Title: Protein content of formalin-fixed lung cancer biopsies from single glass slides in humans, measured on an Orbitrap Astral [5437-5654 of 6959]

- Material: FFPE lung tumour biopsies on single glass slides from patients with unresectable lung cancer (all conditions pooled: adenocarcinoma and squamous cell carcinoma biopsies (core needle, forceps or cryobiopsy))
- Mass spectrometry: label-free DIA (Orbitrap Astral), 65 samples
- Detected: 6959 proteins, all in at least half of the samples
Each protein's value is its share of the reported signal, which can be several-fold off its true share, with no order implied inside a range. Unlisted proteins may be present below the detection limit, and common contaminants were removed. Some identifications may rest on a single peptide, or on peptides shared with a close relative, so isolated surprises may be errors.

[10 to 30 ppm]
AATF (Protein AATF); ABCD4 (Lysosomal cobalamin transporter ABCD4); AFM (Afamin); ALG13 (UDP-N-acetylglucosamine transferase subunit ALG13); ANAPC5 (Anaphase-promoting complex subunit 5); ANK2 (Ankyrin-2); ANTXR2 (Anthrax toxin receptor 2); ARHGEF11 (Rho guanine nucleotide exchange factor 11); ARID2 (AT-rich interactive domain-containing protein 2); BAG5 (BAG family molecular chaperone regulator 5); BCAT1 (Branched-chain-amino-acid aminotransferase, cytosolic); BCL3 (B-cell lymphoma 3 protein); BID (BH3-interacting domain death agonist); C4orf3 (chromosome 4 open reading frame 3); CA5B (Carbonic anhydrase 5B, mitochondrial); CALHM5 (Calcium homeostasis modulator protein 5); CARMIL2 (Capping protein, Arp2/3 and myosin-I linker protein 2).
CBR4 (3-oxoacyl-[acyl-carrier-protein] reductase); CCDC137 (Coiled-coil domain-containing protein 137); CCDC88C (Protein Daple); CCNK (Cyclin-K); CDCP1 (CUB domain-containing protein 1); CDKN2C (Cyclin-dependent kinase 4 inhibitor C); CHCHD5 (Coiled-coil-helix-coiled-coil-helix domain-containing protein 5); CHD1 (Chromodomain-helicase-DNA-binding protein 1); CHI3L1 (Chitinase-3-like protein 1); CHUK (Inhibitor of nuclear factor kappa-B kinase subunit alpha); CIB1 (Calcium and integrin-binding protein 1); CLASP2 (CLIP-associating protein 2); CMSS1 (Protein CMSS1); COQ5 (2-methoxy-6-polyprenyl-1,4-benzoquinol methylase, mitochondrial); CPE (Carboxypeptidase E); CRYBG3 (Very large A-kinase anchor protein); DCAF8 (DDB1- and CUL4-associated factor 8).
DDX28 (Probable ATP-dependent RNA helicase DDX28); DDX3Y (ATP-dependent RNA helicase DDX3Y); DEPTOR (DEP domain-containing mTOR-interacting protein); DGKZ (Diacylglycerol kinase zeta); DHRS7B (Dehydrogenase/reductase SDR family member 7B); DHX37 (Probable ATP-dependent RNA helicase DHX37); DMAC2 (Distal membrane-arm assembly complex protein 2); DNAJC21 (DnaJ homolog subfamily C member 21); DOCK6 (Dedicator of cytokinesis protein 6); DVL3 (Segment polarity protein dishevelled homolog DVL-3); DYRK1A (Dual specificity tyrosine-phosphorylation-regulated kinase 1A); EED (Polycomb protein EED); EEF2K (Eukaryotic elongation factor 2 kinase); EHBP1 (EH domain-binding protein 1); EHMT2 (Histone-lysine N-methyltransferase EHMT2); EIF1AD (Probable RNA-binding protein EIF1AD); ELOA (Elongin-A).
ELP2 (Elongator complex protein 2); EMP3 (Epithelial membrane protein 3); ENGASE (Cytosolic endo-beta-N-acetylglucosaminidase); ERO1B (ERO1-like protein beta); EXOC6 (Exocyst complex component 6); FABP3 (Fatty acid-binding protein, heart); FAM120B (Constitutive coactivator of peroxisome proliferator-activated receptor gamma); FBRSL1 (Fibrosin-1-like protein); FBXL18 (F-box/LRR-repeat protein 18); FHDC1 (FH2 domain-containing protein 1); FHIP2A (FHF complex subunit HOOK interacting protein 2A); FIG4 (Polyphosphoinositide phosphatase); FILIP1 (Filamin-A-interacting protein 1); FRYL (Protein furry homolog-like); GALC (Galactocerebrosidase); GDE1 (Glycerophosphodiester phosphodiesterase 1); GGA3 (ADP-ribosylation factor-binding protein GGA3).
GID8 (Glucose-induced degradation protein 8 homolog); GLE1 (mRNA export factor GLE1); GMEB2 (Glucocorticoid modulatory element-binding protein 2); GNL2 (Nucleolar GTP-binding protein 2); GPAT3 (Glycerol-3-phosphate acyltransferase 3); GPLD1 (Phosphatidylinositol-glycan-specific phospholipase D); GPN1 (GPN-loop GTPase 1); GPRIN3 (G protein-regulated inducer of neurite outgrowth 3); GZMH (Granzyme H); H1-1 (Histone H1.1); HDHD2 (Haloacid dehalogenase-like hydrolase domain-containing protein 2); HGSNAT (Heparan-alpha-glucosaminide N-acetyltransferase); HIKESHI (Protein Hikeshi); HOOK1 (Protein Hook homolog 1); HPSE (Heparanase); IFIH1 (Interferon-induced helicase C domain-containing protein 1); IFT20 (Intraflagellar transport protein 20 homolog).
IGHV4-28 (Immunoglobulin heavy variable 4-28); ITPRIP (Inositol 1,4,5-trisphosphate receptor-interacting protein); IVNS1ABP (Influenza virus NS1A-binding protein); JUN (Transcription factor Jun); KATNA1 (Katanin p60 ATPase-containing subunit A1); KIAA1671 (Uncharacterized protein KIAA1671); KIF1B (Kinesin-like protein KIF1B); KIN (DNA/RNA-binding protein KIN17); L3HYPDH (Trans-3-hydroxy-L-proline dehydratase); LBP (Lipopolysaccharide-binding protein); MADD (MAP kinase-activating death domain protein); MAMDC2 (MAM domain-containing protein 2); MAN1B1 (Endoplasmic reticulum mannosyl-oligosaccharide 1,2-alpha-mannosidase); MAN2A2 (Alpha-mannosidase 2x); MAP3K20 (Mitogen-activated protein kinase kinase kinase 20); MB21D2 (Nucleotidyltransferase MB21D2); MBD3 (Methyl-CpG-binding domain protein 3).
MICAL3 ([F-actin]-monooxygenase MICAL3); MIEF1 (mitochondrial elongation factor 1); MINK1 (Misshapen-like kinase 1); MORC3 (MORC family CW-type zinc finger protein 3); MRPS25 (Small ribosomal subunit protein mS25); MS4A1 (B-lymphocyte antigen CD20); MST1 (Hepatocyte growth factor-like protein); MTX3 (Metaxin-3); MYL10 (Myosin regulatory light chain 10); MYL4 (Myosin light chain 4); NAV1 (Neuron navigator 1); NELFCD (Negative elongation factor C/D); NEU1 (Sialidase-1); NHSL2 (NHS-like protein 2); NKTR (NK-tumor recognition protein); NME7 (Nucleoside diphosphate kinase homolog 7); NMNAT1 (Nicotinamide/nicotinic acid mononucleotide adenylyltransferase 1).
NOL8 (Nucleolar protein 8); NOP9 (Nucleolar protein 9); NR2C2AP (Nuclear receptor 2C2-associated protein); NRBP2 (Nuclear receptor-binding protein 2); NUDT12 (NAD-capped RNA hydrolase NUDT12); OBSCN (Obscurin); OSBPL11 (Oxysterol-binding protein-related protein 11); OTUD6B (Deubiquitinase OTUD6B); OXLD1 (Oxidoreductase-like domain-containing protein 1); PCDH1 (Protocadherin-1); PDE6D (Retinal rod rhodopsin-sensitive cGMP 3',5'-cyclic phosphodiesterase subunit delta); PDPN (Podoplanin); PEAK1 (Inactive tyrosine-protein kinase PEAK1); PHF14 (PHD finger protein 14); PHYKPL (5-phosphohydroxy-L-lysine phospho-lyase); PIGU (GPI-anchor transamidase component PIGU); PIK3R4 (Phosphoinositide 3-kinase regulatory subunit 4).
PIK3R6 (Phosphoinositide 3-kinase regulatory subunit 6); PIP4P1 (Type 1 phosphatidylinositol 4,5-bisphosphate 4-phosphatase); PLCB2 (1-phosphatidylinositol 4,5-bisphosphate phosphodiesterase beta-2); PLEKHF1 (Pleckstrin homology domain-containing family F member 1); PLXNA1 (Plexin-A1); POGLUT2 (Protein O-glucosyltransferase 2); POLD2 (DNA polymerase delta subunit 2); POLR3A (DNA-directed RNA polymerase III subunit RPC1); PPP3CB (Serine/threonine-protein phosphatase 2B catalytic subunit beta isoform); PRKRIP1 (PRKR-interacting protein 1); PTEN (Phosphatidylinositol 3,4,5-trisphosphate 3-phosphatase and dual-specificity protein phosphatase PTEN); PVR (Poliovirus receptor); RARS2 (Probable arginine--tRNA ligase, mitochondrial); RB1 (Retinoblastoma-associated protein); RELB (Transcription factor RelB); RIF1 (Telomere-associated protein RIF1); RINT1 (RAD50-interacting protein 1).
RIPOR1 (Rho family-interacting cell polarization regulator 1); RIT1 (GTP-binding protein Rit1); RMC1 (Regulator of MON1-CCZ1 complex); RNF114 (E3 ubiquitin-protein ligase RNF114); RNF14 (E3 ubiquitin-protein ligase RNF14); RNF149 (E3 ubiquitin-protein ligase RNF149); RNF169 (E3 ubiquitin-protein ligase RNF169); RNF2 (E3 ubiquitin-protein ligase RING2); RPUSD2 (Pseudouridylate synthase RPUSD2); RRAGC (Ras-related GTP-binding protein C); SAAL1 (Protein SAAL1); SASH3 (SAM and SH3 domain-containing protein 3); SCEL (Sciellin); SDK1 (Protein sidekick-1); SERPINA4 (Kallistatin); SETD1A (Histone-lysine N-methyltransferase SETD1A); SETD3 (Actin-histidine N-methyltransferase).
SFRP4 (Secreted frizzled-related protein 4); SIGIRR (Single Ig IL-1-related receptor); SIL1 (Nucleotide exchange factor SIL1); SLC18B1 (MFS-type transporter SLC18B1); SLC29A1 (Equilibrative nucleoside transporter 1); SLC37A4 (Glucose-6-phosphate exchanger SLC37A4); SLC9A9 (Sodium/hydrogen exchanger 9); SORCS2 (VPS10 domain-containing receptor SorCS2); SPEN (Msx2-interacting protein); SPP1 (Osteopontin); SQLE (Squalene monooxygenase); STIM2 (Stromal interaction molecule 2); STK25 (Serine/threonine-protein kinase 25); TAF6L (TAF6-like RNA polymerase II p300/CBP-associated factor-associated factor 65 kDa subunit 6L); TAF7 (Transcription initiation factor TFIID subunit 7); TANC1 (Protein TANC1); TBC1D22A (TBC1 domain family member 22A).
TEP1 (Telomerase protein component 1); THOC1 (THO complex subunit 1); THTPA (Thiamine-triphosphatase); TMEM65 (Transmembrane protein 65); TMEM70 (Transmembrane protein 70, mitochondrial); TNPO2 (Transportin-2); TNS4 (Tensin-4); TOE1 (Target of EGR1 protein 1); TRAF2 (TNF receptor-associated factor 2); TRIM27 (Zinc finger protein RFP); TRMT1 (tRNA (guanine(26)-N(2))-dimethyltransferase); TSC2 (Tuberin); TSC22D4 (TSC22 domain family protein 4); TSPAN14 (Tetraspanin-14); TUBGCP4 (Gamma-tubulin complex component 4); UBE2C (Ubiquitin-conjugating enzyme E2 C); UBL3 (Ubiquitin-like protein 3).
UCKL1 (Uridine-cytidine kinase-like 1); UEVLD (Ubiquitin-conjugating enzyme E2 variant 3); UHRF1 (E3 ubiquitin-protein ligase UHRF1); UNC119B (Protein unc-119 homolog B); UNG (Uracil-DNA glycosylase); USP8 (Ubiquitin carboxyl-terminal hydrolase 8); UTP20 (Small subunit processome component 20 homolog); UVRAG (UV radiation resistance-associated gene protein); VRK2 (Serine/threonine-protein kinase VRK2); WASHC3 (WASH complex subunit 3); YME1L1 (ATP-dependent zinc metalloprotease YME1L1); ZC3H7A (Zinc finger CCCH domain-containing protein 7A); ZNF579 (Zinc finger protein 579); ZNF593 (Zinc finger protein 593).